Phospholipid species in human neuroblastoma BE(2) cells

SK-N-BE(2) is a widely used human neuroblastoma cell line, derived from a childhood tumour of the sympathetic nervous system. The study examined how the connectivity between the endoplasmic reticulum and mitochondria, where phospholipids are synthesized and exchanged, relates to resistance to multiple drugs. Cells were cultured in IMDM with 10% fetal bovine serum, and Bligh-Dyer lipid extracts were analyzed by reversed-phase LC-QTOF mass spectrometry in negative ion mode.

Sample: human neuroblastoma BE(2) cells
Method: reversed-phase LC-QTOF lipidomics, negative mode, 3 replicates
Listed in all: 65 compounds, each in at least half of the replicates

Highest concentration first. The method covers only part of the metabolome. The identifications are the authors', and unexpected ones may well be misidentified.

PC 34:1
PC 32:1
PC 36:2
PC 36:1
PC 32:0
PE 36:2
PC 34:2
PE 38:3
PE 38:4
PC 30:1
PC 34:0
PE 34:1
PC 36:3
PE 32:0
PE 40:4
PE 34:2
PE 38:2
PC 38:2
PE 40:6
PC 38:3
PE 40:5
PE 36:1
PC 38:4
PC 38:1
PE 36:3
PE 40:7
PC 36:4
PC 40:7
PC 38:5
PC 38:6
PE 36:4
PE 34:0
PE 38:5
PE 38:6
PC 40:4
PE 32:1
PI 38:3
LPC 16:0
LPE 18:0
PI 38:4
LPE O-18:1
LPC 18:1
PC 42:4
PI 36:2
PI 38:5
PI 36:1
PI 38:2
LPE 18:1
PE 38:1
LPE 16:0
LPE O-18:2
PI 34:2
PI 36:3
PI 40:5
PI 34:1
PI 36:4
LPE O-20:1
LPE 20:0
LPE 20:1
PI 40:4
LPI 18:0
PI 40:7
PI 38:6
PI 34:3
PI 36:5

PC 34:1, PC 32:1 and PC 36:2 are the most abundant species. Among ethanolamine lipids, PE 36:2 ranks above the arachidonate-type PE 38:4, and PI 38:3 edges out PI 38:4 at the top of the inositol lipids. The panel covers PC, PE, PI and lyso forms, named by summed acyl composition.